Arabidopsis thaliana (thale cress) hypothetical protein (At3g15290)

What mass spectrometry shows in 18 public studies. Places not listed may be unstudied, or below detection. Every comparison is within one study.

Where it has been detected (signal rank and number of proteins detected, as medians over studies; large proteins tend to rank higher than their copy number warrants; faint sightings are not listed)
• seed	rank 1500 of 7800 (1 study)
• dry seed	rank 1100 of 2800 (1 study)
• root	rank 2500 of 7100 (4 studies, 940 to 3400)
• whole plant	rank 2400 of 4800 (4 studies, 1800 to 4300)
• seedling	rank 2200 of 4000 (5 studies, 1100 to 3300)
• mature pollen	rank 2300 of 3700 (1 study)

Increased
• Cvi-0 vs Col-0, imbibed seeds, monosomal fraction, in seeds of Arabidopsis thaliana accession Cvi-0 vs seeds of Arabidopsis thaliana accession Col-0: 4.9x (n=3)
• Cvi-0 vs Col-0, imbibed seeds, polysomal fraction, in seeds of Arabidopsis thaliana accession Cvi-0 vs seeds of Arabidopsis thaliana accession Col-0: 3.1x (n=3)
• nitrogen starvation vs control with nitrogen, in atg5 knockout, in Arabidopsis thaliana plants: 2.6x (n=4)
• nitrogen starvation vs control with nitrogen, in atg7 knockout, in Arabidopsis thaliana plants: 2x (n=4)
• carbon starvation vs control with carbon, in atg8 nine-gene mutant, in Arabidopsis thaliana plants: 1.7x (n=4)
• nitrogen starvation vs control with nitrogen, in atg8 nine-gene mutant, in Arabidopsis thaliana plants: 1.6x (n=4)

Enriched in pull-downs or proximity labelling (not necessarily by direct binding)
• GFP-FREE1 pull-down vs GFP alone, in anti-GFP pull-downs from Arabidopsis thaliana seedlings: quantified only in GFP-FREE1 (n=3)